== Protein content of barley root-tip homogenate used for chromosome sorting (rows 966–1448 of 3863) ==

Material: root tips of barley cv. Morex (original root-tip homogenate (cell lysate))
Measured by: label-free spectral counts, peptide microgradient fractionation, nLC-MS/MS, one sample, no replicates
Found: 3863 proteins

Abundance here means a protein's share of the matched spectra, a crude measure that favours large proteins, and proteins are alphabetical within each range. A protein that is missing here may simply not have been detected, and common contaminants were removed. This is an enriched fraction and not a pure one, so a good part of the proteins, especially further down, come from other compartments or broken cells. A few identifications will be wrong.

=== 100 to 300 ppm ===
A0A287DZM8 tRNA-binding domain-containing protein
A0A287DZQ0 tRNA-binding domain-containing protein
A0A287DZQ7 tRNA-binding domain-containing protein
A0A287E139 Succinate dehydrogenase [ubiquinone] flavoprotein subunit mitochondrial
A0A287E1B2 Leuk-A4-hydro_C domain-containing protein
A0A287E2Q1 Uncharacterized protein
A0A287E2Q4 Uncharacterized protein
A0A287E2Q8 Uncharacterized protein
A0A287E2R4 Uncharacterized protein
A0A287E3P8 Uncharacterized protein
A0A287E3Q0 Uncharacterized protein
A0A287E3Q3 Uncharacterized protein
A0A287E3Q4 Uncharacterized protein
A0A287E493 DNA helicase
A0A287E4C0 Aspartate aminotransferase
A0A287E4C9 Aspartate aminotransferase
A0A287E4D8 Aspartate aminotransferase
A0A287E9F5 Uncharacterized protein
A0A287E9F9 Uncharacterized protein
A0A287E9H5 Uncharacterized protein
A0A287E9H6 Uncharacterized protein
A0A287E9I6 Uncharacterized protein
A0A287EFT3 Oxidored_FMN domain-containing protein
A0A287EFW7 Oxidored_FMN domain-containing protein
A0A287EG36 Arginine decarboxylase
A0A287EG51 Arginine decarboxylase
A0A287EG52 Arginine decarboxylase
A0A287EG55 Arginine decarboxylase
A0A287EHL3 Uncharacterized protein
A0A287ENB6 Patatin
A0A287ENC4 Patatin
A0A287END7 Patatin
A0A287EWL1 Ribosomal_L18e/L15P domain-containing protein
A0A287EWP5 Importin subunit alpha
A0A287EWQ0 Importin subunit alpha
A0A287EWQ2 Importin subunit alpha
A0A287EWQ4 Importin subunit alpha
A0A287EWQ7 Importin subunit alpha
A0A287EWQ9 Importin subunit alpha
A0A287EWR2 Importin subunit alpha
A0A287EWR3 Importin subunit alpha
A0A287EWS1 Importin subunit alpha
A0A287EXR2 Uncharacterized protein
A0A287EXS1 Uncharacterized protein
A0A287EXS5 DALR_1 domain-containing protein
A0A287EXS8 Uncharacterized protein
A0A287EY96 Ribosomal_L16 domain-containing protein
A0A287EYB0 Ribosomal_L16 domain-containing protein
A0A287F2M6 ATP synthase subunit gamma
A0A287F2N0 Uncharacterized protein
A0A287F2N1 Uncharacterized protein
A0A287F8Q5 Glutamine amidotransferase type-1 domain-containing protein
A0A287F8R0 Glutamine amidotransferase type-1 domain-containing protein
A0A287F8R6 Glutamine amidotransferase type-1 domain-containing protein
A0A287F8R9 Glutamine amidotransferase type-1 domain-containing protein
A0A287F8S0 Glutamine amidotransferase type-1 domain-containing protein
A0A287F8T4 Glutamine amidotransferase type-1 domain-containing protein
A0A287F8U3 Glutamine amidotransferase type-1 domain-containing protein
A0A287FCC2 Uncharacterized protein
A0A287FDV8 Malic enzyme
A0A287FDW3 Malic enzyme
A0A287FDW4 Malic enzyme
A0A287FDX6 Malic enzyme
A0A287FDY1 Malic enzyme
A0A287FE18 Uncharacterized protein
A0A287FPI1 Uncharacterized protein
A0A287FVE5 Pyruvate phosphate dikinase
A0A287FVE6 Pyruvate phosphate dikinase
A0A287FVF0 Pyruvate phosphate dikinase
A0A287FVF1 Pyruvate phosphate dikinase
A0A287FVF4 Pyruvate phosphate dikinase
A0A287FVF5 Pyruvate phosphate dikinase
A0A287FVF6 Pyruvate phosphate dikinase
A0A287FVF7 Pyruvate phosphate dikinase
A0A287FVF9 Pyruvate phosphate dikinase
A0A287FVG0 Pyruvate phosphate dikinase
A0A287FVG2 Pyruvate phosphate dikinase
A0A287FVG4 Pyruvate phosphate dikinase
A0A287FVG7 Pyruvate phosphate dikinase
A0A287FVH3 Pyruvate phosphate dikinase
A0A287FW93 DLH domain-containing protein
A0A287FW99 DLH domain-containing protein
A0A287FWB2 DLH domain-containing protein
A0A287FWB7 DLH domain-containing protein
A0A287FXR7 WPP domain-containing protein
A0A287FXT0 WPP domain-containing protein
A0A287FZ46 Guanosine nucleotide diphosphate dissociation inhibitor
A0A287FZI7 GST N-terminal domain-containing protein
A0A287FZJ0 Uncharacterized protein
A0A287FZJ1 Uncharacterized protein
A0A287FZJ3 Uncharacterized protein
A0A287FZJ4 GST N-terminal domain-containing protein
A0A287FZJ8 Uncharacterized protein
A0A287G0F8 Usp domain-containing protein
A0A287G0G2 Usp domain-containing protein
A0A287G0G5 Usp domain-containing protein
A0A287G2Q0 Uncharacterized protein
A0A287G8X6 Amidophosphoribosyltransferase
A0A287G8Y4 Amidophosphoribosyltransferase
A0A287GA50 Phosphotransferase
A0A287GCS0 Signal recognition particle 54 kDa protein
A0A287GCS4 Signal recognition particle 54 kDa protein
A0A287GDC6 Uncharacterized protein
A0A287GMW4 Eukaryotic translation initiation factor 3 subunit D
A0A287GMY1 Eukaryotic translation initiation factor 3 subunit D
A0A287GTJ2 Tr-type G domain-containing protein
A0A287GTM5 V-type proton ATPase subunit C
A0A287GTN3 V-type proton ATPase subunit C
A0A287GTQ9 V-type proton ATPase subunit C
A0A287GTR5 V-type proton ATPase subunit C
A0A287GU54 C2H2-type domain-containing protein
A0A287GXW4 Oxidored_FMN domain-containing protein
A0A287GZ65 PCI domain-containing protein
A0A287H3U0 Tr-type G domain-containing protein
A0A287H3Z8 Tr-type G domain-containing protein
A0A287H404 Tr-type G domain-containing protein
A0A287H5A3 UBA_e1_C domain-containing protein
A0A287H5A5 UBA_e1_C domain-containing protein
A0A287H5A8 UBA_e1_C domain-containing protein
A0A287H5D2 UBA_e1_C domain-containing protein
A0A287H5Z2 Lon protease homolog mitochondrial
A0A287H7K0 Uncharacterized protein
A0A287HAF0 Xylose isomerase
A0A287HAL5 Signal recognition particle 54 kDa protein
A0A287HB98 Uncharacterized protein
A0A287HGA0 Uncharacterized protein
A0A287HGA5 Uncharacterized protein
A0A287HQI0 TOG domain-containing protein
A0A287HQS6 TOG domain-containing protein
A0A287HT04 Pyruvate kinase
A0A287I007 Malic enzyme
A0A287I014 Malic enzyme
A0A287I018 NADH dehydrogenase [ubiquinone] flavoprotein 1 mitochondrial
A0A287I052 NADH dehydrogenase [ubiquinone] flavoprotein 1 mitochondrial
A0A287I0D5 NADH dehydrogenase [ubiquinone] flavoprotein 1 mitochondrial
A0A287I0E0 NADH dehydrogenase [ubiquinone] flavoprotein 1 mitochondrial
A0A287I3H8 Uncharacterized protein
A0A287I3N8 Uncharacterized protein
A0A287I3N9 Uncharacterized protein
A0A287I3P2 Uncharacterized protein
A0A287I3Q5 Uncharacterized protein
A0A287IAX1 Uncharacterized protein
A0A287IB06 Uncharacterized protein
A0A287IB27 Uncharacterized protein
A0A287IJ79 PCI domain-containing protein
A0A287IXZ5 Uncharacterized protein
A0A287JCK8 Aldedh domain-containing protein
A0A287JCX0 Aldedh domain-containing protein
A0A287JGQ1 Uncharacterized protein
A0A287JGQ2 Uncharacterized protein
A0A287JL06 Sulfotransferase
A0A287JL50 Sulfotransferase
A0A287JSL8 3-isopropylmalate dehydrogenase
A0A287KC96 Malic enzyme
A0A287KCB3 Malic enzyme
A0A287KCJ5 Malic enzyme
A0A287KCT0 Uncharacterized protein
A0A287KUM9 Coatomer subunit beta
A0A287L4J2 Uncharacterized protein
A0A287L4J4 Uncharacterized protein
A0A287L4R9 Uncharacterized protein
A0A287L777 Malate dehydrogenase
A0A287L779 Malate dehydrogenase
A0A287L780 Malate dehydrogenase
A0A287LAF9 Peroxiredoxin
A0A287LG02 WD_REPEATS_REGION domain-containing protein
A0A287LG33 Glycine cleavage system P protein
A0A287LUQ6 Uncharacterized protein
A0A287LUR3 Uncharacterized protein
A0A287LUR5 Uncharacterized protein
A0A287LUS2 Uncharacterized protein
A0A287LUS7 Uncharacterized protein
A0A287LUT5 Uncharacterized protein
A0A287LWL4 tRNA-binding domain-containing protein
A0A287M355 60S ribosomal protein L36
A0A287M358 60S ribosomal protein L36
A0A287M359 60S ribosomal protein L36
A0A287M362 60S ribosomal protein L36
A0A287M376 60S ribosomal protein L36
A0A287MB83 AA_TRNA_LIGASE_II domain-containing protein
A0A287MB87 AA_TRNA_LIGASE_II domain-containing protein
A0A287MB90 AA_TRNA_LIGASE_II domain-containing protein
A0A287MB92 AA_TRNA_LIGASE_II domain-containing protein
A0A287MB96 AA_TRNA_LIGASE_II domain-containing protein
A0A287MB99 AA_TRNA_LIGASE_II domain-containing protein
A0A287MCU7 Uncharacterized protein
A0A287MPZ0 S10_plectin domain-containing protein
A0A287MPZ2 S10_plectin domain-containing protein
A0A287MQ02 S10_plectin domain-containing protein
A0A287MSE0 Cytochrome b5 heme-binding domain-containing protein
A0A287MWF4 Peptidyl-prolyl cis-trans isomerase
A0A287N1M8 Lipoxygenase
A0A287N1N9 Lipoxygenase
A0A287N1P2 Lipoxygenase
A0A287N1Q9 Lipoxygenase
A0A287N1S9 Lipoxygenase
A0A287N277 eRF1_1 domain-containing protein
A0A287N4N2 Uncharacterized protein
A0A287NA30 Semialdhyde_dh domain-containing protein
A0A287NA57 Semialdhyde_dh domain-containing protein
A0A287NA61 Semialdhyde_dh domain-containing protein
A0A287NAA1 Semialdhyde_dh domain-containing protein
A0A287NAB2 Semialdhyde_dh domain-containing protein
A0A287NAM5 Semialdhyde_dh domain-containing protein
A0A287NAN3 Semialdhyde_dh domain-containing protein
A0A287NAN8 Semialdhyde_dh domain-containing protein
A0A287NDG1 Alcohol dehydrogenase
A0A287NDG7 Alcohol dehydrogenase
A0A287NDJ9 Alcohol dehydrogenase
A0A287NMU1 SOR_SNZ domain-containing protein
A0A287NPY4 Uncharacterized protein
A0A287NTT5 Uncharacterized protein
A0A287NTU8 Uncharacterized protein
A0A287NUK0 Uncharacterized protein
A0A287NV02 Proteasome subunit alpha type
A0A287NVB1 Eukaryotic translation initiation factor 3 subunit I
A0A287NZR5 Uncharacterized protein
A0A287NZS7 Uncharacterized protein
A0A287P093 eIF2B_5 domain-containing protein
A0A287P0B7 Uncharacterized protein
A0A287P0C2 Uncharacterized protein
A0A287P0D5 Uncharacterized protein
A0A287P0F9 Uncharacterized protein
A0A287P0N5 Uncharacterized protein
A0A287P1F9 Uncharacterized protein
A0A287P4B6 AAA domain-containing protein
A0A287P4K2 AAA domain-containing protein
A0A287P6H5 Uncharacterized protein
A0A287P721 Uncharacterized protein
A0A287PKJ3 PCI domain-containing protein
A0A287PKT6 RNA cytidine acetyltransferase
A0A287PLC9 Uncharacterized protein
A0A287PPL0 Uncharacterized protein
A0A287PPT5 Uncharacterized protein
A0A287PQQ8 Uncharacterized protein
A0A287Q3Z2 Nascent polypeptide-associated complex subunit beta
A0A287Q489 Nascent polypeptide-associated complex subunit beta
A0A287Q4L8 Nascent polypeptide-associated complex subunit beta
A0A287Q8Z0 Meth_synt_1 domain-containing protein
A0A287Q905 Meth_synt_1 domain-containing protein
A0A287QAW7 60S ribosomal protein L36
A0A287QAX4 60S ribosomal protein L36
A0A287QBA8 60S ribosomal protein L36
A0A287QII5 tRNA-binding domain-containing protein
A0A287QN80 Uncharacterized protein
A0A287QNF1 Uncharacterized protein
A0A287QT42 Uncharacterized protein
A0A287QVH5 PEROXIDASE_4 domain-containing protein
A0A287QVR3 PEROXIDASE_4 domain-containing protein
A0A287QVT5 PEROXIDASE_4 domain-containing protein
A0A287R7I2 Uncharacterized protein
A0A287R7K4 Uncharacterized protein
A0A287R7K7 Uncharacterized protein
A0A287R7R3 Uncharacterized protein
A0A287R7R8 Uncharacterized protein
A0A287R7T2 Uncharacterized protein
A0A287R7U7 Uncharacterized protein
A0A287R7Y9 Uncharacterized protein
A0A287R801 Uncharacterized protein
A0A287R811 Uncharacterized protein
A0A287R828 Uncharacterized protein
A0A287R881 Uncharacterized protein
A0A287R8I7 Uncharacterized protein
A0A287R8K8 Uncharacterized protein
A0A287R930 Uncharacterized protein
A0A287R987 Uncharacterized protein
A0A287R9A6 Uncharacterized protein
A0A287R9B1 Uncharacterized protein
A0A287R9B6 Uncharacterized protein
A0A287R9I5 Uncharacterized protein
A0A287R9I9 Uncharacterized protein
A0A287RBR8 Uncharacterized protein
A0A287RL17 Uncharacterized protein
A0A287RLW1 Uncharacterized protein
A0A287RPU7 HATPase_c domain-containing protein
A0A287RUQ0 Proteasome subunit beta
A0A287RUW1 Proteasome subunit beta
A0A287S8X8 Uncharacterized protein
A0A287S930 MBD domain-containing protein
A0A287S938 Uncharacterized protein
A0A287S962 MBD domain-containing protein
A0A287S978 Uncharacterized protein
A0A287SIQ4 Ferredoxin--NADP reductase chloroplastic
A0A287SIR1 Ferredoxin--NADP reductase chloroplastic
A0A287SIW3 Ferredoxin--NADP reductase chloroplastic
A0A287SIW4 Ferredoxin--NADP reductase chloroplastic
A0A287SIW8 Ferredoxin--NADP reductase chloroplastic
A0A287SIX0 Ferredoxin--NADP reductase chloroplastic
A0A287SJ10 Ferredoxin--NADP reductase chloroplastic
A0A287SJ20 Ferredoxin--NADP reductase chloroplastic
A0A287SJY8 Uncharacterized protein
A0A287SM00 Lysine--tRNA ligase
A0A287SM95 Lysine--tRNA ligase
A0A287SMD8 H15 domain-containing protein
A0A287SPZ1 Proteasome subunit beta
A0A287SQ05 Proteasome subunit beta
A0A287SR19 40S ribosomal protein S26
A0A287SRN7 Leuk-A4-hydro_C domain-containing protein
A0A287SRR6 Dihydrolipoamide acetyltransferase component of pyruvate dehydrogenase complex
A0A287SRZ2 Dihydrolipoamide acetyltransferase component of pyruvate dehydrogenase complex
A0A287SRZ5 Dihydrolipoamide acetyltransferase component of pyruvate dehydrogenase complex
A0A287SUV6 Uncharacterized protein
A0A287SZN7 Epimerase domain-containing protein
A0A287SZW7 NAD(P)-bd_dom domain-containing protein
A0A287T944 Uncharacterized protein
A0A287T9D0 Uncharacterized protein
A0A287TCD8 Uncharacterized protein
A0A287TFZ4 Proteasome subunit alpha type
A0A287TG02 Proteasome subunit alpha type
A0A287TI29 CPSF_A domain-containing protein
A0A287TJF3 Histone H2A
A0A287TK22 PPM-type phosphatase domain-containing protein
A0A287TK41 PPM-type phosphatase domain-containing protein
A0A287TK52 PPM-type phosphatase domain-containing protein
A0A287TKG7 PPM-type phosphatase domain-containing protein
A0A287TKK2 PPM-type phosphatase domain-containing protein
A0A287TLJ0 Uncharacterized protein
A0A287TLV4 Uncharacterized protein
A0A287TNK4 Uncharacterized protein
A0A287TTF0 Glyceraldehyde-3-phosphate dehydrogenase
A0A287TU25 Glyceraldehyde-3-phosphate dehydrogenase
A0A287U2D4 40S ribosomal protein S24
A0A287U2E9 40S ribosomal protein S24
A0A287U5N0 Uncharacterized protein
A0A287U5X1 Uncharacterized protein
A0A287U5X6 Uncharacterized protein
A0A287U645 Uncharacterized protein
A0A287U651 Uncharacterized protein
A0A287U6H9 Uncharacterized protein
A0A287U7L4 PCI domain-containing protein
A0A287U859 PCI domain-containing protein
A0A287UBI8 Phenylalanine ammonia-lyase
A0A287UIQ7 DNA topoisomerase 2
A0A287UIT6 DNA topoisomerase 2
A0A287UIU9 DNA topoisomerase 2
A0A287UKK3 PDZ domain-containing protein
A0A287UL55 Uncharacterized protein
A0A287ULD4 Uncharacterized protein
A0A287UM93 Uncharacterized protein
A0A287UMN3 Uncharacterized protein
A0A287UP21 DHO_dh domain-containing protein
A0A287UY56 AAA domain-containing protein
A0A287UZC3 Eukaryotic translation initiation factor 3 subunit G
A0A287V2I9 AAA domain-containing protein
A0A287V2U2 Ribonucleoside-diphosphate reductase
A0A287V2U8 Ribonucleoside-diphosphate reductase
A0A287V2U9 Ribonucleoside-diphosphate reductase
A0A287V2V1 Ribonucleoside-diphosphate reductase
A0A287V2V2 Ribonucleoside-diphosphate reductase
A0A287V2W4 Ribonucleoside-diphosphate reductase
A0A287V2X2 Ribonucleoside-diphosphate reductase
A0A287V397 Ribonucleoside-diphosphate reductase
A0A287V3B3 Ribonucleoside-diphosphate reductase
A0A287V521 Uncharacterized protein
A0A287VC14 Uncharacterized protein
A0A287VC53 Uncharacterized protein
A0A287VC61 Uncharacterized protein
A0A287VC67 Uncharacterized protein
A0A287VLQ2 Coatomer subunit beta'
A0A287VLQ6 Coatomer subunit beta'
A0A287VLQ8 Coatomer subunit beta'
A0A287VLS6 Coatomer subunit beta'
A0A287VLT7 Coatomer subunit beta'
A0A287VMW8 Uncharacterized protein
A0A287VMX4 Uncharacterized protein
A0A287VMY8 Uncharacterized protein
A0A287VND0 Uncharacterized protein
A0A287VPD6 Proteasome subunit beta
A0A287VPE1 Uncharacterized protein
A0A287VPU5 Uncharacterized protein
A0A287W7K2 Uncharacterized protein
A0A287WF61 HATPase_c domain-containing protein
A0A287WHM1 Uncharacterized protein
A0A287WLH9 RRM domain-containing protein
A0A287WLW1 PEROXIDASE_4 domain-containing protein
A0A287WMR9 Pyr_redox_2 domain-containing protein
A0A287WMZ3 Pyr_redox_2 domain-containing protein
A0A287WPQ1 60S ribosomal protein L27
A0A287WPV3 Polyadenylate-binding protein
A0A287WPW8 Polyadenylate-binding protein
A0A287WQ57 Polyadenylate-binding protein
A0A287X7Y0 Uncharacterized protein
A0A287X931 Uncharacterized protein
A0A287XAJ7 ADK_lid domain-containing protein
A0A287XCG7 Sas10 domain-containing protein
A0A287XLY2 Glycosyltransferase
A0A287Y1H8 Catalase
A0A287Y1L8 Catalase
A0A287Y1R0 Catalase
A0A287Y1W9 Catalase
Adh1 Alcohol dehydrogenase
EFTS Elongation factor Ts mitochondrial
F2CUI5 Predicted protein
F2CV88 40S ribosomal protein S26
F2D510 40S ribosomal protein S24
F2DCK8 60S ribosomal protein L36
F2DHC4 Predicted protein
F2E6K2 Predicted protein
LOC123395402 Predicted protein
LOC123395557 phosphopyruvate hydratase
LOC123396008 Predicted protein
LOC123399072 Predicted protein
LOC123399784 Proteasome subunit alpha type
LOC123401337 Uncharacterized protein
LOC123401508 Predicted protein
LOC123401718 dihydropyrimidine dehydrogenase (NADP(+))
LOC123401735 Phenylalanine ammonia-lyase
LOC123402067 inorganic diphosphatase
LOC123402525 glutathione transferase
LOC123404604 Proteasome subunit alpha type
LOC123404752 Patatin
LOC123406211 glycerophosphodiester phosphodiesterase
LOC123407310 Predicted protein
LOC123407331 Predicted protein
LOC123407841 Gamma carbonic anhydrase
LOC123408573 Glyceraldehyde-3-phosphate dehydrogenase
LOC123411468 Predicted protein
LOC123424800 Signal recognition particle 54 kDa protein
LOC123425064 Protein groES
LOC123425075 Predicted protein
LOC123426778 Arginine decarboxylase
LOC123427049 26S proteasome regulatory subunit RPN7
LOC123428245 ATP synthase subunit gamma, mitochondrial
LOC123428688 ER membrane protein complex subunit 1
LOC123430898 Glutamine amidotransferase type-1 domain-containing protein
LOC123431305 Peroxidase
LOC123435347 Glutathione S-transferase
LOC123441591 Pyruvate phosphate dikinase
LOC123441894 Predicted protein
LOC123442426 Predicted protein
LOC123442859 Guanosine nucleotide diphosphate dissociation inhibitor
LOC123443308 leucine--tRNA ligase
LOC123443500 glutamate--tRNA ligase
LOC123444163 Proteasome subunit alpha type
LOC123445235 Predicted protein
LOC123445351 glutathione transferase
LOC123445656 Predicted protein
LOC123446504 Predicted protein
LOC123446794 Peptidyl-prolyl cis-trans isomerase
LOC123447345 Predicted protein
LOC123448138 UBA_e1_C domain-containing protein
LOC123448224 pyridoxal 5'-phosphate synthase (glutamine hydrolyzing)
LOC123448408 Predicted protein
LOC123448513 Predicted protein
LOC123448541 Eukaryotic translation initiation factor 3 subunit I
LOC123448546 Proteasome subunit alpha type
LOC123448684 Ribosomal protein L19
LOC123448713 Eukaryotic translation initiation factor 2 subunit beta
LOC123449309 methionine--tRNA ligase
LOC123449476 Predicted protein
LOC123449571 alanine--glyoxylate transaminase
LOC123449627 Eukaryotic translation initiation factor 3 subunit K
LOC123451266 GTP-binding nuclear protein
LOC123451915 DnaJ homolog subfamily C member 2
LOC123452561 Ferredoxin--NADP reductase chloroplastic
M0UXA5 Glyceraldehyde-3-phosphate dehydrogenase
M0UY91 Semialdhyde_dh domain-containing protein
M0V0J0 Aspartate aminotransferase
M0VMD0 DLH domain-containing protein
M0VS36 Eukaryotic translation initiation factor 3 subunit L
M0VTB0 RNA cytidine acetyltransferase
M0WRG0 Lipoxygenase
M0WTL8 SAM_MT_RSMB_NOP domain-containing protein
M0WVV5 Uncharacterized protein
M0WW19 Xylose isomerase
M0WZU2 Uncharacterized protein
M0XD84 Malate dehydrogenase
M0XJ26 tRNA-binding domain-containing protein
M0XJ27 tRNA-binding domain-containing protein
M0XWV5 Uncharacterized protein
M0Y305 Predicted protein
M0Y5J8 Usp domain-containing protein
M0Y690 Oxidored_FMN domain-containing protein
M0Y7A7 Methyltransf_11 domain-containing protein
M0Y8M6 PABS domain-containing protein
M0Y8M7 PABS domain-containing protein
M0YC48 TIP120 domain-containing protein
M0YES9 PCI domain-containing protein
M0YJ76 Uncharacterized protein
M0Z0Z6 Aldo_ket_red domain-containing protein
M0Z1R8 Uncharacterized protein
M0Z794 CPSF_A domain-containing protein
M0Z8X2 Uncharacterized protein